## Chlorocebus sabaeus RRM domain-containing protein (A0A0D9RG34)

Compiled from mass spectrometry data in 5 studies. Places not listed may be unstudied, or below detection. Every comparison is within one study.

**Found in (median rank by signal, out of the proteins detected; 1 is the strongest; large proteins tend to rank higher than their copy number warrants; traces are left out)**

- COS-7 cells — rank 460 of 7900 (1 study)
- Vero E6 cells — rank 420 of 5100 (2 studies, 310 to 530)
- Vero E6 cells (Chlorocebus sabaeus with Severe acute respiratory syndrome coronavirus 2) — rank 470 of 4300 (4 studies, 340 to 720)